# Arabidopsis thaliana clpP1 – Chloroplastic ATP-dependent Clp protease proteolytic subunit 1

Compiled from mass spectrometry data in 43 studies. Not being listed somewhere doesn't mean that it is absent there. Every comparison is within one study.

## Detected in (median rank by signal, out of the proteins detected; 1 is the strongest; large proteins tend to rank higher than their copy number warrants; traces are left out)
• rosette	#590 of 3100 (4 studies, 390 to 900)
• seedling	#830 of 4300 (13 studies, middle half 580 to 1200)
• shoot	#1000 of 4400 (5 studies, 610 to 3000)
• leaf	#880 of 2800 (9 studies, middle half 720 to 960)
• whole plant	#1200 of 4600 (5 studies, 530 to 3200)
• seed	#1700 of 7800 (1 study)
• seedling (Arabidopsis thaliana with Actinacidiphila bryophytorum)	#1200 of 2400 (1 study)
• seedling (Arabidopsis thaliana with Actinacidiphila cocklensis)	#1200 of 2400 (1 study)
• cell suspension culture	#2300 of 4800 (1 study)
• cultured cells	#2300 of 5100 (2 studies, 2200 to 2500)
• root	#2400 of 4700 (4 studies, 1500 to 3000)

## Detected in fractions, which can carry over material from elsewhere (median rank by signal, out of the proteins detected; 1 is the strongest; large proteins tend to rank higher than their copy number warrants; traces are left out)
• cell suspension culture, soluble fraction	#1100 of 6000 (1 study)
• seed, polysomes	#1700 of 6400 (1 study)
• seed, monosomes	#1600 of 5900 (1 study)

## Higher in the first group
• imbibed (48 h) vs freshly harvested seeds, polysomal fraction, in seeds of Arabidopsis thaliana accession Col-0: 4.4-fold (n=3)
• 150 mM NaCl for 2 days vs untreated, in Col-0, in seedlings of Arabidopsis thaliana Col-0: 2.6-fold (n=3)
• light-grown vs dark-grown, in Arabidopsis thaliana cell suspension cultures: 1.5-fold (n=4)
• carbon starvation vs control with carbon, in Arabidopsis thaliana Col-0 plants: 1.7-fold (n=4)
• carbon starvation vs control with carbon, in atg5 knockout, in Arabidopsis thaliana plants: 1.6-fold (n=4)
• carbon starvation vs control with carbon, in atg8 nine-gene mutant, in Arabidopsis thaliana plants: 1.7-fold (n=4)

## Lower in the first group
• lon1-1 mutant vs wild type Col-0, in 8-day-old dark-grown seedlings of Arabidopsis thaliana: 1.9-fold (n=3)

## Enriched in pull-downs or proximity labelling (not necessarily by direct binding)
• GAPCP1-GFP pull-down vs GFP alone, in anti-GFP pull-downs of granule-enriched lysate from Arabidopsis thaliana seedlings grown in liquid culture at room temperature: 2.6-fold (n=4)
• SWP73B-YFP pull-down vs YFP-only control, in anti-GFP pull-downs from three-week-old Arabidopsis thaliana plants: 2.2-fold (n=6)